PDLIM1, PDZ and LIM domain 1 in Canis lupus [J9NXY7]

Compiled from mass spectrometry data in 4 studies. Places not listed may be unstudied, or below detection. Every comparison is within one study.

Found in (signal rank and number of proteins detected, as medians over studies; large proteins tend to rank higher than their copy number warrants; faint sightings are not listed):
• endothelial colony-forming cells [#440 of 7200 (1 study)]
• MDCK cells (Canis lupus familiaris with Influenza A virus) [#340 of 1300 (1 study)]
• SI-6 cells (Canis lupus familiaris with Influenza A virus) [#380 of 1300 (1 study)]

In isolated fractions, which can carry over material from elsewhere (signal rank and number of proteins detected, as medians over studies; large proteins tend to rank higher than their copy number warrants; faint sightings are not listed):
• proximal colon, mucus [#710 of 3200 (1 study)]
• duodenum, mucus [#840 of 3300 (1 study)]
• distal colon, mucus [#930 of 3600 (1 study)]
• jejunum, mucus [#920 of 3500 (1 study)]

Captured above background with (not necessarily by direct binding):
• Pals1-APEX2-EGFP with H2O2 (0 min) vs no-peroxide control — streptavidin pull-downs of APEX2 proximity-labelled proteins from MDCK-II cells — 53x (n=3)